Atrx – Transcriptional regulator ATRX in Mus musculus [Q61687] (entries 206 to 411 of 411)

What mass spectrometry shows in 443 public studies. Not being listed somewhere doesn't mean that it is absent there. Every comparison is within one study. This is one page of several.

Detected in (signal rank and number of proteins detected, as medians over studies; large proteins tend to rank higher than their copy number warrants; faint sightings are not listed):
  pancreas  #5100 of 7400 (2 studies, 4700 to 5500)

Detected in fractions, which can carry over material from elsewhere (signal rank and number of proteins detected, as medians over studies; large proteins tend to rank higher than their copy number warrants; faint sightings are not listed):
  embryonic stem cells, mitotic chromosomes  #17 of 3100 (1 study)
  forebrain excitatory neurons, nucleus  #34 of 2100 (1 study)
  brain, pericentric heterochromatin  #140 of 2800 (1 study)
  early differentiated embryonic stem cells, chromatin  #240 of 4200 (1 study)
  embryonic fibroblasts, chromatin gradient fraction 2  #220 of 1900 (1 study)
  brain, nucleus  #280 of 3100 (1 study)
  embryonic stem cells, chromatin  #370 of 3400 (6 studies, 210 to 580)
  epiblast stem cells, chromatin  #430 of 4000 (1 study)
  embryonic fibroblasts, chromatin gradient fraction 3  #260 of 990 (1 study)
  embryonic fibroblasts, chromatin gradient fraction 4  #450 of 1900 (1 study)
  liver, pericentric heterochromatin  #490 of 2100 (1 study)
  stem cells, chromatin  #800 of 4600 (1 study)
  iKras PDAC cells, RNA-bound proteins (OOPS interface)  #620 of 2600 (1 study)
  embryonic stem cells, nuclear extract  #700 of 3200 (2 studies, 630 to 770)
  embryonic stem cells, nucleus  #820 of 4200 (3 studies, 170 to 1000)
  hippocampus, synaptic membranes  #690 of 2900 (1 study)
  striatum, synaptic membranes  #700 of 3000 (1 study)
  SCLC cells, extracellular vesicles  #620 of 2300 (1 study)
  cerebral cortex, synaptoneurosomes  #1200 of 8600 (1 study)
  dermal microvascular endothelial cells, extracellular vesicles  #780 of 3300 (1 study)
  liver, nucleus  #710 of 2800 (1 study)
  cerebellum, synaptic membranes  #820 of 3000 (1 study)
  pluripotent stem cells, chromatin  #1500 of 5600 (1 study)
  bone marrow, membranes  #2200 of 8900 (1 study)

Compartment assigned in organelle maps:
  nucleus, including nuclear pore complex  cortical neurons
  nuclear pore complex/nuclear  primary neurons
  nuclear chromatin  E14TG2a cells
  chromatin  E14TG2a cells
  nucleus  RAW264.7 cells

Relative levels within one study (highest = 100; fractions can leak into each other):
  glomerular endothelial cells 100, mesangial cells 65, podocytes 24
  blastocyst 100, late 1-cell embryo 49, MII oocytes 42, morula 38, down to 4-cell embryo 22
  microglia 100, BV-2 cells 31, cultured microglia 17
  dorsal root ganglion 100, paw skin 43, dorsal spinal cord 41, sciatic nerve 18
  fractions of neural stem cells: nucleus 100, whole 18, cytosol 15

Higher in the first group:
  3T3-L1 adipocytes differentiated in culture; Lactobacillus reuteri lysate vs untreated, day 2 of differentiation: 1.6× (n=4)
  B cells purified from lymph nodes of adult C57BL/6 mice; anti-CD40 + IL-4 (40 h) vs naive: 1.7× (n=3)
  B cells purified from lymph nodes of adult C57BL/6 mice; anti-IgM (40 h) vs naive: 1.8× (n=3)
  B cells purified from lymph nodes of adult C57BL/6 mice; anti-IgM + anti-CD40 (40 h) vs naive: 1.6× (n=3)
  B cells purified from lymph nodes of adult C57BL/6 mice; anti-IgM + anti-CD40 + IL-4 (40 h) vs naive: 2.3× (n=3)
  B cells purified from lymph nodes of adult C57BL/6 mice; anti-IgM + IL-4 (40 h) vs naive: 2.5× (n=3)
  blastocysts from C57BL/6J female x PWK/PhJ male mice, cultured in vitro from 8-cell embryos vs full-grown oocytes of C57BL/6J female mice; blastocyst vs full-grown oocyte: quantified only in Blastocyst (n=2)
  EpCAM+ colonic epithelial cells sorted from distal colon of C57BL/6 mice; CRM12 C. rodentium-attached cells (6 dpi) vs uninfected: 1.3× (n=3)
  mouse E14Tg2a embryonic stem cells; 2iL to serum/LIF for 1 day vs 2iL: 1.6× (n=3)
  chromatin purified by SPACE from 46C mouse embryonic stem cells; 2i + LIF medium vs serum + LIF medium: 1.6× (n=2)
  intestinal epithelial cells isolated from the colon of mice; wild-type Citrobacter rodentium infection vs uninfected: 1.4× (n=2)
  whole lenses of postnatal day 1 C57BL/6J mice; K6W-Ub transgenic vs wild type, at postnatal day 1: 1.4× (n=3)
  liver of C57BL/6N-background mice; Apc/Smad4 intestinal cancer cachexia vs wild-type littermates, males: 1.6× (n=2)
  sciatic nerve of 4-week-old male mice; spared nerve injury vs sham surgery, 14 days after: 1.5× (n=6)

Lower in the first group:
  brain of C57BL/6J mice; 4 weeks vs 1 week of age: 2.6× (n=9)
  female 1.8 XX mouse embryonic stem cells; XO vs XX wild type: 1.7× (n=6)
  mouse embryonic stem cell-derived gastruloids; 72 h vs 0 h: 1.5× (n=3)
  mouse embryonic stem cell-derived gastruloids; 120 h vs 0 h: 1.8× (n=3)
  mouse Hepa1-6 hepatoma cells; 6-AN/Cys@ZIF-8 (24 h) vs untreated: 2× (n=4)
  primary hepatocytes isolated from mouse liver, cultured; Lrrc58 siRNA A vs scramble siRNA: 1.6× (n=5)
  immortalized mouse macrophages (wild type); LPS (24 h) vs untreated: 2.2× (n=3)
  immortalized mouse macrophages with CRISPR MARCKS knockout; LPS (6 h) vs untreated, in MARCKS knockout cells: 2× (n=3)
  immortalized mouse macrophages with CRISPR MARCKS knockout; LPS (24 h) vs untreated, in MARCKS knockout cells: 2.5× (n=3)
  mini-gut organoids grown from mouse Lgr5+ intestinal stem cells in Matrigel; differentiated enterocyte-like state (Wnt inhibition with IWP-2) vs crypt-like state (Wnt stimulation with CHIR99021): 1.7× (n=3)
  mini-gut organoids grown in Matrigel from mouse Lgr5+ intestinal stem cells; differentiated (Wnt inhibition, IWP-2) vs crypt-like (Wnt stimulation, CHIR99021): 1.7× (n=3)
  kidney of C57BL/6J mice; 4 weeks vs 1 week of age: 2.3× (n=10)
  mouse macrophages in culture; Neisseria OMVs (50 µg/mL, 24 h) vs PBS: 1.5× (n=3)
  allograft tumors of mouse melanoma cells grown in C57BL/6 mice; Ndufs4 knockout vs non-targeting control: 2.6× (n=4)
  mouse NIH-3T3 fibroblasts; valinomycin vs vehicle: 2.8× (n=3)
  mouse NIH/3T3 fibroblasts; cycloheximide vs control: 1.6× (n=4)
  primary hepatocytes isolated from liver of adult male C57BL/6NTac mice and 2D-cultured vs liver of adult male C57BL/6NTac mice; 24 h 2D culture of primary hepatocytes vs whole liver: 5× (n=8)
  primary myoblasts isolated from mouse gastrocnemius muscle and expanded in culture; ERK inhibitor (24 h) vs DMSO: 1.8× (n=3)
  sorted male germ cells from mouse testis; early pachytene vs zygotene spermatocytes: 1.6× (n=3)

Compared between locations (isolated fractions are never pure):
  extracellular vesicles from mouse 4T1 breast cancer cells; MoVes vs small EVs: 3.4× lower (n=3)
  Mus musculus; GFP-positive interneurons vs GFP-negative cells, both sham: 3.4× higher (n=6)
  Mus musculus; dentate gyrus granule cells vs CA pyramidal cells: 2.7× higher (n=2)
  Mus musculus; dorsal spinal cord vs dorsal root ganglia: 2.4× lower (n=6)
  fractions of E14 mouse embryonic stem cells; nuclear extract vs cytosolic fraction: 10× higher (n=2)
  Mus musculus nuclear extract; lung vs liver, ZT7: 2.1× lower (n=3)
  mouse neural stem cells; nucleus vs whole cell input: 5.5× higher (n=4)
  mouse neural stem cells; nucleus vs cytosol: 6.4× higher (n=4)
  Mus musculus; podocytes vs endothelial cells: 4.1× lower (n=5)
  Mus musculus T-cell blasts; exosomes vs parental cell lysate: 12× lower (n=3)
  Mus musculus T-cell blasts; exosomes vs parental cell lysate: 2.1× higher (n=3)

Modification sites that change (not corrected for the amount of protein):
  S1043 phosphorylation (Q61687): mouse Ba/F3 pro-B cells expressing JAK2 V617F; Ybx1 shRNA knockdown vs non-targeting shRNA: 3× lower (n=4)
  S1053 phosphorylation (Q61687): mouse Ba/F3 pro-B cells expressing JAK2; JAK2 V617F vs wild-type JAK2, both untreated: 1.8× higher (n=4)
  S1053 and/or S1056 phosphorylation (Q61687): mouse Ba/F3 pro-B cells expressing JAK2 V617F; Ybx1 shRNA knockdown vs non-targeting shRNA: 2.4× higher (n=4)
  S1057 phosphorylation (Q61687): mouse Ba/F3 pro-B cells expressing JAK2; EPO vs untreated, wild-type JAK2: 2.6× higher (n=4)
  S1075 phosphorylation (Q61687): ULK1/ULK2 double knockout mouse embryonic fibroblasts; HBSS starvation (1 h) vs fed DMEM, in ULK1-re-expressing cells: 1.9× lower (n=5)
  S1075 phosphorylation (Q61687): cultured hippocampal neurons from mouse embryos (DIV21); high KCl (56 mM, 5 min) vs low KCl (5.6 mM, 5 min): 2× higher (n=4)
  S1075 phosphorylation (Q61687): isolated pancreatic islets of mice; norepinephrine (30 min) vs untreated: 1.5× lower (n=3)
  S1090 phosphorylation (Q61687): mouse Ba/F3 pro-B cells expressing JAK2; JAK2 V617F vs wild-type JAK2, both untreated: quantified only in V617F untreated (n=4)
  S1090 phosphorylation (Q61687): mouse Ba/F3 pro-B cells expressing JAK2; EPO vs untreated, wild-type JAK2: quantified only in WT EPO (n=4)
  S1103 phosphorylation (Q61687): mouse Ba/F3 pro-B cells expressing JAK2; JAK2 V617F vs wild-type JAK2, both untreated: quantified only in V617F untreated (n=4)
  S111 phosphorylation (Q61687): mouse embryonic stem cells grown in SILAC medium; etoposide (0.5 µM, 4 h) vs untreated: 3.4× higher (n=2)
  S1119 phosphorylation (Q61687): hippocampus of adult male C57BL/6N mice; pilocarpine-induced status epilepticus vs mock treatment, both 4 h after, diazepam given to both: 1.4× higher (n=4)
  S1194 phosphorylation (Q61687): quiescent primary lung fibroblasts from mice, grown to confluence in culture; 32 °C vs 37 °C, both in 350 mOsm/l medium: 1.3× higher (n=2)
  S1216 phosphorylation (Q61687): mouse 3T3-L1 adipocytes differentiated in culture; chronic insulin vs untreated, both insulin-stimulated: 1.6× lower (n=4)
  S1223 phosphorylation (Q61687): mouse Ba/F3 pro-B cells expressing JAK2; JAK2 V617F vs wild-type JAK2, both untreated: 2.1× higher (n=4)
  S1223 phosphorylation (Q61687): mouse Ba/F3 pro-B cells expressing JAK2; ruxolitinib and EPO vs EPO alone, wild-type JAK2: 1.7× higher (n=4)
  S1223 phosphorylation (Q61687): mouse Ba/F3 pro-B cells expressing JAK2 V617F; MEK inhibitor vs DMSO: 1.8× lower (n=4)
  S1223 phosphorylation (Q61687): mouse Ba/F3 pro-B cells expressing JAK2 V617F; Ybx1 shRNA knockdown vs non-targeting shRNA: 1.8× higher (n=4)
  S1224 phosphorylation (Q61687): mouse Ba/F3 pro-B cells expressing JAK2; JAK2 V617F vs wild-type JAK2, both untreated: 2.1× higher (n=4)
  S1224 phosphorylation (Q61687): mouse Ba/F3 pro-B cells expressing JAK2; EPO vs untreated, wild-type JAK2: 1.5× lower (n=4)
  S1224 phosphorylation (Q61687): mouse Ba/F3 pro-B cells expressing JAK2; ruxolitinib and EPO vs EPO alone, wild-type JAK2: 1.9× higher (n=4)
  S1224 phosphorylation (Q61687): mouse Ba/F3 pro-B cells expressing JAK2 V617F; Ybx1 shRNA knockdown vs non-targeting shRNA: 1.9× higher (n=4)
  S1224 phosphorylation (Q61687): quiescent primary lung fibroblasts from mice, grown to confluence in culture; 32 °C vs 37 °C, both in 350 mOsm/l medium: 1.6× lower (n=2)
  S1232 phosphorylation (Q61687): mouse Ba/F3 pro-B cells expressing JAK2; JAK2 V617F vs wild-type JAK2, both untreated: quantified only in V617F untreated (n=4)
  S1232 phosphorylation (Q61687): mouse Ba/F3 pro-B cells expressing JAK2 V617F; Ybx1 shRNA knockdown vs non-targeting shRNA: 2.1× higher (n=4)
  S1287 phosphorylation (Q61687): mouse NMuMG mammary epithelial cells stably expressing the indicated construct; Fgfr2 lacking exon 18 overexpression vs GFP: 1.6× higher (n=4)
  S1290 phosphorylation (Q61687): mouse Ba/F3 pro-B cells expressing JAK2; ruxolitinib and EPO vs EPO alone, wild-type JAK2: 1.6× lower (n=4)
  S1335 phosphorylation (Q61687): mouse 3T3-L1 adipocytes differentiated in culture; chronic insulin vs untreated, both insulin-stimulated: 1.8× lower (n=4)
  S1339 phosphorylation (Q61687): mouse 3T3-L1 adipocytes differentiated in culture; chronic insulin vs untreated, both insulin-stimulated: 2× lower (n=4)
  S1339 phosphorylation (Q61687): quiescent primary lung fibroblasts from mice, grown to confluence in culture; 32 °C vs 37 °C, both in 350 mOsm/l medium: 1.5× lower (n=2)
  S1512 phosphorylation (Q61687): mouse 3T3-L1 adipocytes differentiated in culture; chronic insulin vs untreated, both insulin-stimulated: 2.4× lower (n=4)
  S1512 phosphorylation (Q61687): mouse Ba/F3 pro-B cells expressing JAK2; EPO vs untreated, wild-type JAK2: 1.7× lower (n=4)
  S1512 phosphorylation (Q61687): mouse Ba/F3 cells expressing FLT3-ITD with the insertion in the juxtamembrane domain; quizartinib (24 h) vs untreated: 1.5× lower (n=4)
  S1512 phosphorylation (Q61687): mouse embryonic stem cells (E14TG2a) differentiated towards epiblast-like cells; 30 min of epiblast-like cell induction vs untreated: 33× lower (n=4)
  S1512 phosphorylation (Q61687): mouse embryonic stem cells (E14TG2a) differentiated towards epiblast-like cells; 1 h of epiblast-like cell induction vs untreated: 29× lower (n=4)
  S1512 phosphorylation (Q61687): hippocampus of adult male C57BL/6N mice; pilocarpine-induced status epilepticus vs mock treatment, both 4 h after, diazepam given to both: 1.5× higher (n=4)
  S1906 phosphorylation (Q61687): mouse Ba/F3 pro-B cells expressing JAK2; JAK2 V617F vs wild-type JAK2, both untreated: 2.7× higher (n=4)
  S1906 phosphorylation (Q61687): mouse Ba/F3 pro-B cells expressing JAK2 V617F; Ybx1 shRNA knockdown vs non-targeting shRNA: 2.4× higher (n=4)
  S1908 phosphorylation (Q61687): mouse Ba/F3 pro-B cells expressing JAK2; JAK2 V617F vs wild-type JAK2, both untreated: 2.9× higher (n=4)
  S1908 phosphorylation (Q61687): mouse Ba/F3 pro-B cells expressing JAK2 V617F; Ybx1 shRNA knockdown vs non-targeting shRNA: 2.3× higher (n=4)
  S1909 phosphorylation (Q61687): mouse Ba/F3 pro-B cells expressing JAK2; JAK2 V617F vs wild-type JAK2, both untreated: 1.9× higher (n=4)
  S1926 phosphorylation (Q61687): mouse Ba/F3 pro-B cells expressing JAK2 V617F; MEK inhibitor vs DMSO: 5.8× higher (n=4)
  S1929 phosphorylation (Q61687): mouse Ba/F3 pro-B cells expressing JAK2; ruxolitinib and EPO vs EPO alone, wild-type JAK2: 1.6× higher (n=4)
  S1931 phosphorylation (Q61687): mouse Ba/F3 pro-B cells expressing JAK2 V617F; Ybx1 shRNA knockdown vs non-targeting shRNA: 3.2× higher (n=4)
  S1975 phosphorylation (Q61687): mouse embryonic stem cells (E14TG2a) differentiated towards epiblast-like cells; 6 h of epiblast-like cell induction vs untreated: quantified only in 6 h (n=4)
  S1979 phosphorylation (Q61687): mouse Ba/F3 pro-B cells expressing JAK2; ruxolitinib and EPO vs EPO alone, wild-type JAK2: quantified only in WT EPO (n=4)
  S1979 phosphorylation (Q61687): cortex of 4-6 week-old mice; TrkC D240A;D242A knock-in vs wild type: 1.4× lower (n=4)
  S1979 phosphorylation (Q61687): ULK1/ULK2 double knockout mouse embryonic fibroblasts; HBSS starvation (1 h) vs fed DMEM, in ULK1-re-expressing cells: 2.8× lower (n=5)
  S1979 phosphorylation (Q61687): mouse embryonic stem cells (E14TG2a) differentiated towards epiblast-like cells; 72 h of epiblast-like cell induction vs untreated: 2× higher (n=4)
  S1979 phosphorylation (Q61687): hippocampus of adult male C57BL/6N mice; pilocarpine-induced status epilepticus vs mock treatment, both 4 h after, diazepam given to both: 1.3× higher (n=4)
  S2072 phosphorylation (Q61687): mouse Ba/F3 pro-B cells expressing JAK2; JAK2 V617F vs wild-type JAK2, both untreated: quantified only in V617F untreated (n=4)
  S213 phosphorylation (P46100): Erk1-knockout, Erk2-null mouse embryonic stem cells expressing analogue-sensitive Erk2 Q103A and inducible cRAF-ErT2; 4OHT induction of cRAF-ErT2 (2 h) vs non-induced, both with DMSO: 1.7× lower (n=3)
  S2362 phosphorylation (Q61687): cultured hippocampal neurons from mouse embryos (DIV21); high KCl (56 mM, 5 min) vs low KCl (5.6 mM, 5 min): 2.1× higher (n=4)
  S2471 phosphorylation (Q61687): mouse Ba/F3 cells expressing FLT3-ITD with the insertion in the juxtamembrane domain; quizartinib (24 h) vs untreated: 2.5× lower (n=4)
  S2471 phosphorylation (Q61687): ULK1/ULK2 double knockout mouse embryonic fibroblasts; HBSS starvation (1 h) vs fed DMEM, in ULK1-re-expressing cells: 1.7× lower (n=5)
  S43 phosphorylation (Q61687): mouse embryonic stem cells grown in SILAC medium; etoposide (0.5 µM, 4 h) vs untreated: 1.7× lower (n=2)
  S586 phosphorylation (Q61687): mouse 3T3-L1 adipocytes differentiated in culture; LY2090314 (100 nM, 20 min) vs DMSO: quantified only in DMSO control (n=4)
  S586 phosphorylation (Q61687): mouse Ba/F3 pro-B cells expressing JAK2; EPO vs untreated, wild-type JAK2: quantified only in WT untreated (n=4)
  S586 phosphorylation (Q61687): ULK1/ULK2 double knockout mouse embryonic fibroblasts; HBSS starvation (1 h) vs fed DMEM, in ULK1-re-expressing cells: 3.2× higher (n=5)
  S586 phosphorylation (Q61687): hippocampus of adult male C57BL/6N mice; pilocarpine-induced status epilepticus vs mock treatment, both 4 h after, diazepam given to both: 2.1× lower (n=4)
  S590 phosphorylation (Q61687): mouse 3T3-L1 adipocytes differentiated in culture; chronic insulin vs untreated, both insulin-stimulated: 1.8× lower (n=4)
  S590 phosphorylation (Q61687): mouse 3T3-L1 adipocytes differentiated in culture; dexamethasone vs untreated, both insulin-stimulated: 1.7× lower (n=4)
  S590 phosphorylation (Q61687): mouse 3T3-L1 adipocytes differentiated in culture; TNF vs untreated, both insulin-stimulated: 1.9× higher (n=4)
  S590 phosphorylation (Q61687): mouse Ba/F3 pro-B cells expressing JAK2; JAK2 V617F vs wild-type JAK2, both untreated: 2.2× lower (n=4)
  S590 phosphorylation (Q61687): mouse Ba/F3 pro-B cells expressing JAK2; EPO vs untreated, wild-type JAK2: 2.7× lower (n=4)
  S590 phosphorylation (Q61687): mouse Ba/F3 cells expressing FLT3-ITD with the insertion in the juxtamembrane domain; quizartinib (24 h) vs untreated: 2.1× lower (n=4)
  S590 phosphorylation (Q61687): ULK1/ULK2 double knockout mouse embryonic fibroblasts; HBSS starvation (1 h) vs fed DMEM, in ULK1-re-expressing cells: 1.5× lower (n=5)
  S590 phosphorylation (UID83335): mouse IB10 embryonic stem cells; 0.1 Gy X-rays vs unirradiated, 0.5 h after irradiation: 1.6× higher (n=6)
  S590 phosphorylation (Q61687): mouse NIH3T3 cell clones stably expressing human Erk1; day 3 vs day 1 after plating, wild-type Erk1: 2.9× lower (n=3)
  S590 phosphorylation (Q61687): mouse NIH3T3 cell clones stably expressing human Erk1; day 3 vs day 1 after plating, Erk1 R84H: 1.9× lower (n=3)
  S626 phosphorylation (Q61687): mouse NIH3T3 cell clones stably expressing human Erk1; day 3 vs day 1 after plating, Erk1 R84H: 1.8× higher (n=3)
  S663 phosphorylation (Q61687): mouse NMuMG mammary epithelial cells stably expressing the indicated construct; Fgfr2 lacking exon 18 overexpression vs GFP: 2.1× higher (n=4)
  S665 phosphorylation (Q61687): mouse NMuMG mammary epithelial cells stably expressing the indicated construct; Fgfr2 lacking exon 18 overexpression vs GFP: 2.4× higher (n=4)
  S691 phosphorylation (Q61687): mouse 3T3-L1 adipocytes differentiated in culture; insulin (100 nM, 10 min) vs no insulin, in MPQ-treated cells: quantified only in MPQ insulin (n=4)
  S691 phosphorylation (Q61687): mouse Ba/F3 pro-B cells expressing JAK2; JAK2 V617F vs wild-type JAK2, both untreated: 2.4× lower (n=4)
  S691 phosphorylation (Q61687): mouse Ba/F3 cells expressing FLT3-ITD with the insertion in the juxtamembrane domain; quizartinib (24 h) vs untreated: 2.3× lower (n=4)
  S691 phosphorylation (Q61687): ULK1/ULK2 double knockout mouse embryonic fibroblasts; HBSS starvation (1 h) vs fed DMEM, in ULK1-re-expressing cells: 1.6× lower (n=5)
  S691 phosphorylation (Q61687): hippocampus of adult male C57BL/6N mice; pilocarpine-induced status epilepticus vs mock treatment, both 4 h after, diazepam given to both: 4.9× higher (n=4)
  S717 phosphorylation (Q61687): mouse Ba/F3 pro-B cells expressing JAK2; EPO vs untreated, wild-type JAK2: 1.6× lower (n=4)
  S717 phosphorylation (Q61687): mouse Ba/F3 pro-B cells expressing JAK2; ruxolitinib and EPO vs EPO alone, wild-type JAK2: 1.9× higher (n=4)
  S717 phosphorylation (Q61687): mouse NIH3T3 cell clones stably expressing human Erk1; day 3 vs day 1 after plating, Erk1 R84H: 2.9× higher (n=3)
  S719 phosphorylation (Q61687): mouse Ba/F3 pro-B cells expressing JAK2; JAK2 V617F vs wild-type JAK2, both untreated: 1.9× higher (n=4)
  S719 phosphorylation (Q61687): mouse Ba/F3 pro-B cells expressing JAK2; EPO vs untreated, wild-type JAK2: 1.6× lower (n=4)
  S719 phosphorylation (Q61687): mouse Ba/F3 pro-B cells expressing JAK2; ruxolitinib and EPO vs EPO alone, wild-type JAK2: 2× higher (n=4)
  S730 phosphorylation (Q61687): mouse Ba/F3 pro-B cells expressing JAK2; EPO vs untreated, wild-type JAK2: 2.4× higher (n=4)
  S766 phosphorylation (Q61687): mouse Ba/F3 pro-B cells expressing JAK2; JAK2 V617F vs wild-type JAK2, both untreated: 3.4× lower (n=4)
  S766 phosphorylation (Q61687): mouse Ba/F3 pro-B cells expressing JAK2; ruxolitinib and EPO vs EPO alone, wild-type JAK2: 2.6× lower (n=4)
  S766 phosphorylation (Q61687): mouse Ba/F3 pro-B cells expressing JAK2 V617F; MEK inhibitor vs DMSO: 2.9× higher (n=4)
  S766 phosphorylation (Q61687): ULK1/ULK2 double knockout mouse embryonic fibroblasts; HBSS starvation (1 h) vs fed DMEM, in ULK1-re-expressing cells: 2.4× lower (n=5)
  S766 phosphorylation (Q61687): mouse NMuMG mammary epithelial cells stably expressing the indicated construct; Fgfr2 lacking exon 18 vs full-length Fgfr2: 1.6× higher (n=4)
  S768 phosphorylation (Q61687): Erk1-knockout, Erk2-null mouse embryonic stem cells expressing analogue-sensitive Erk2 Q103A and inducible cRAF-ErT2; 4OHT induction of cRAF-ErT2 (2 h) vs non-induced, both with DMSO: 2× lower (n=3)
  S783 phosphorylation (Q61687): mouse embryonic stem cells grown in SILAC medium; cisplatin (5 µM, 4 h) vs untreated: 1.6× lower (n=6)
  S801 phosphorylation (Q61687): mouse 3T3-L1 adipocytes differentiated in culture; dexamethasone vs untreated, both insulin-stimulated: 1.5× higher (n=4)
  S801 phosphorylation (Q61687): mouse 3T3-L1 adipocytes differentiated in culture; dexamethasone vs untreated, both unstimulated: 1.7× higher (n=4)
  S801 phosphorylation (Q61687): mouse Ba/F3 pro-B cells expressing JAK2; EPO vs untreated, wild-type JAK2: 1.8× higher (n=4)
  S801 phosphorylation (Q61687): mouse Ba/F3 pro-B cells expressing JAK2; ruxolitinib and EPO vs EPO alone, wild-type JAK2: 2.4× lower (n=4)
  S801 phosphorylation (Q61687): ULK1/ULK2 double knockout mouse embryonic fibroblasts; HBSS starvation (1 h) vs fed DMEM, in ULK1-re-expressing cells: 1.7× higher (n=5)
  S801 phosphorylation (Q61687): Erk1-knockout, Erk2-null mouse embryonic stem cells expressing analogue-sensitive Erk2 Q103A and inducible cRAF-ErT2; 4OHT induction of cRAF-ErT2 (2 h) vs non-induced, both with DMSO: 1.5× lower (n=3)
  S801 phosphorylation (Q61687): Erk1-knockout, Erk2-null mouse embryonic stem cells expressing analogue-sensitive Erk2 Q103A and inducible cRAF-ErT2; 1-NM-PP1 vs DMSO pretreatment, both with 4OHT induction: 1.4× higher (n=3)
  S801 phosphorylation (Q61687): hippocampus of adult male C57BL/6N mice; pilocarpine-induced status epilepticus vs mock treatment, both 4 h after, diazepam given to both: 1.3× lower (n=4)
  S828 and/or S829 phosphorylation (Q61687): mouse Ba/F3 pro-B cells expressing JAK2; JAK2 V617F vs wild-type JAK2, both untreated: 3.8× lower (n=4)
  S84 phosphorylation (Q61687): mouse Ba/F3 pro-B cells expressing JAK2; ruxolitinib and EPO vs EPO alone, wild-type JAK2: 2.1× lower (n=4)
  S84 phosphorylation (Q61687): ULK1/ULK2 double knockout mouse embryonic fibroblasts; HBSS starvation (1 h) vs fed DMEM, in ULK1-re-expressing cells: 2.2× lower (n=5)
  S84 phosphorylation (P46100): Erk1-knockout, Erk2-null mouse embryonic stem cells expressing analogue-sensitive Erk2 Q103A and inducible cRAF-ErT2; 4OHT induction of cRAF-ErT2 (2 h) vs non-induced, both with DMSO: 2.9× higher (n=3)
  S84 phosphorylation (P46100): Erk1-knockout, Erk2-null mouse embryonic stem cells expressing analogue-sensitive Erk2 Q103A and inducible cRAF-ErT2; 1-NM-PP1 vs DMSO pretreatment, both with 4OHT induction: 2× lower (n=3)
  S84 phosphorylation (Q61687): mouse NMuMG mammary epithelial cells stably expressing the indicated construct; Fgfr2 lacking exon 18 overexpression vs GFP: 1.9× higher (n=4)
  S84 phosphorylation (Q61687): isolated pancreatic islets of mice; norepinephrine (30 min) vs untreated: 1.5× lower (n=3)
  S854 phosphorylation (Q61687): quiescent primary lung fibroblasts from mice, grown to confluence in culture; 32 °C vs 37 °C, both in 350 mOsm/l medium: 2.5× lower (n=2)
  S876 phosphorylation (Q61687): mouse embryonic stem cells grown in SILAC medium; etoposide (0.5 µM, 4 h) vs untreated: 2.4× lower (n=2)
  S896 phosphorylation (Q61687): mouse Ba/F3 pro-B cells expressing JAK2; JAK2 V617F vs wild-type JAK2, both untreated: 1.5× higher (n=4)
  S896 phosphorylation (Q61687): ULK1/ULK2 double knockout mouse embryonic fibroblasts; HBSS starvation (1 h) vs fed DMEM, in ULK1-re-expressing cells: 3.8× higher (n=5)
  S897 phosphorylation (Q61687): mouse Ba/F3 pro-B cells expressing JAK2; JAK2 V617F vs wild-type JAK2, both untreated: 3.3× higher (n=4)
  S912 phosphorylation (Q61687): mouse 3T3-L1 adipocytes differentiated in culture; chronic insulin vs untreated, both insulin-stimulated: 1.8× lower (n=4)
  S92 phosphorylation (Q61687): mouse Ba/F3 pro-B cells expressing JAK2; EPO vs untreated, wild-type JAK2: 1.6× higher (n=4)
  S92 phosphorylation (Q61687): quiescent primary lung fibroblasts from mice, grown to confluence in culture; 32 °C vs 37 °C, both in 350 mOsm/l medium: 1.4× lower (n=2)
  S940 phosphorylation (Q61687): hippocampus of adult male C57BL/6N mice; pilocarpine-induced status epilepticus vs mock treatment, both 4 h after, diazepam given to both: 2.3× higher (n=4)
  S956 phosphorylation (Q61687): mouse Ba/F3 pro-B cells expressing JAK2; JAK2 V617F vs wild-type JAK2, both untreated: 8× lower (n=4)
  S991 phosphorylation (Q61687): mouse Ba/F3 pro-B cells expressing JAK2; ruxolitinib and EPO vs EPO alone, wild-type JAK2: 1.6× higher (n=4)
  S992 phosphorylation (Q61687): mouse Ba/F3 pro-B cells expressing JAK2; ruxolitinib and EPO vs EPO alone, wild-type JAK2: 1.7× higher (n=4)
  T1172 phosphorylation (Q61687): ULK1/ULK2 double knockout mouse embryonic fibroblasts; HBSS starvation (1 h) vs fed DMEM, in ULK1-re-expressing cells: 2.4× lower (n=5)
  T1172 phosphorylation (Q61687): mouse NMuMG mammary epithelial cells stably expressing the indicated construct; Fgfr2 lacking exon 18 overexpression vs GFP: 1.6× higher (n=4)
  T1333 phosphorylation (Q61687): quiescent primary lung fibroblasts from mice, grown to confluence in culture; 32 °C vs 37 °C, both in 350 mOsm/l medium: 1.5× lower (n=2)
  T1345 phosphorylation (Q61687): quiescent primary lung fibroblasts from mice, grown to confluence in culture; 32 °C vs 37 °C, both in 350 mOsm/l medium: 1.5× lower (n=2)
  T453 phosphorylation (Q61687): cultured hippocampal neurons from mouse embryos (DIV21); high KCl (56 mM, 5 min) vs low KCl (5.6 mM, 5 min): 2× higher (n=4)
  T583 phosphorylation (Q61687): mouse embryonic stem cells (E14TG2a) differentiated towards epiblast-like cells; 72 h of epiblast-like cell induction vs untreated: 2.4× lower (n=4)
  T650 phosphorylation (Q61687): ULK1/ULK2 double knockout mouse embryonic fibroblasts; HBSS starvation (1 h) vs fed DMEM, in ULK1-re-expressing cells: 1.8× lower (n=5)
  T862 phosphorylation (Q61687): quiescent primary lung fibroblasts from mice, grown to confluence in culture; 32 °C vs 37 °C, both in 350 mOsm/l medium: 3.3× lower (n=2)